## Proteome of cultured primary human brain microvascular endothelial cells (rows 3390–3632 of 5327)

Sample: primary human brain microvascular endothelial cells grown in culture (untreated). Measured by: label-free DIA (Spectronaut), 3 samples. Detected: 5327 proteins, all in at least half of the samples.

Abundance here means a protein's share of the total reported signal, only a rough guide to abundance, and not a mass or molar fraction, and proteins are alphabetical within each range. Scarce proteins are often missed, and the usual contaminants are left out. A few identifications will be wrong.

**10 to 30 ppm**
AASS
ABCB10
ABI1
ACAD8
ACOX3
ACSS1
ADGRG1
AFAP1L1
AGO1
AKAP8L
ALG5
ALG9
ANAPC1
ANAPC4
ANAPC7
ANKS1A
APAF1
APOO
APOOL
ARAF
ARFGEF2
ARL2BP
ARMC10
ARSB
ASAP2
ATP8B1
ATP9A
ATRN
BECN1
BIN3
BRCC3
CAB39
CAMK2G
CARD19
CARD6
CCDC43
CCNYL1
CDIPT
CDK5
COG6
COLEC12
COMMD5
CRLF3
CRYZL1
CTHRC1
DAPK1
DCAF7
DDX52
DHX38
DIS3L2
DLGAP4
DNAJB12
DNAJB6
DNAJC1
DNTTIP2
DYNLT3
EFR3A
EGLN1
EIF4E2
EIF4EBP1
ELOVL1
EMC8
ENDOG
ERGIC2
ESM1
F2R
FADS1
FAM124B
FAM241A
FAM43A
FBXO7
FDX1
FECH
FGD4
FKBP7
FUNDC2
GASK1B
GGT5
GM2A
GNG10
GOLPH3L
GPD1L
hCG_1984214
HDAC2
HIGD2A
HLA-E
HMBS
HPF1
HPSE
HRAS
HSPA13
HTATSF1
ICAM1
INTS5
IQGAP3
IRAK4
ISOC2
ITCH
KIF1B
KLHL4
KTI12
LAMA5
LARP7
LCMT1
LGMN
LRRC32
LRSAM1
LZTFL1
MAK16
MAP2K4
MEAK7
MECR
MET
METTL3
MEX3D
MICALL1
MICOS13
MKI67
MKKS
MPHOSPH10
MROH1
MRPL20
MRPL48
MRPS15
MRPS35
MRPS6
MSRB3
MT-ND5
MTA1
MVK
MYO18A
NAA30
NADK2
NAGPA
NCBP3
NCK2
NCOA7
NDC80
NDUFAF3
NDUFB3
NDUFB7
NELFA
NENF
NGLY1
NOC3L
NOP14
NR2C2AP
NSA2
NTN4
NUDT14
NUDT9
NUMBL
PANK4
PATL1
PAXX
PBK
PCCA
PCK2
PEX14
PLA2G15
PNO1
POLR1B
POLR1D
POLR2G
POLR2L
POP7
PPIE
PPIG
PPIP5K2
PPP1R10
PPP4R3A
PPWD1
PRKCH
PUM3
RAB12
RAB4A
RALGAPA2
RANBP10
RANBP6
RAPGEF1
RBBP9
RBMS2
RBPMS
REPS1
RETREG3
RFK
RNASEH2C
RNF126
RNF2
RNF31
RPIA
RPRD2
RPS6KA4
RPTOR
SCFD2
SCO2
SENP3
SEPTIN6
SF3B5
SHTN1
SLAIN2
SLC2A1
SLC7A1
SMYD5
SNRK
SPG7
SRP19
SRPK2
SRXN1
SSU72
STEAP3
STK39
STX10
STX18
TAMM41
TAP1
TBCEL
TGOLN2
TIMP2
TMLHE
TNFAIP8L3
TRAPPC8
TRIAP1
TRIM5
TSC22D2
TTC38
UBA5
UHRF1
UPP1
USP25
USP4
UTP4
UTP6
VAV2
VCPIP1
VPS50
WASL
WDR11
WDR37
WDR70
XPO4
ZC3H7A
ZC3HC1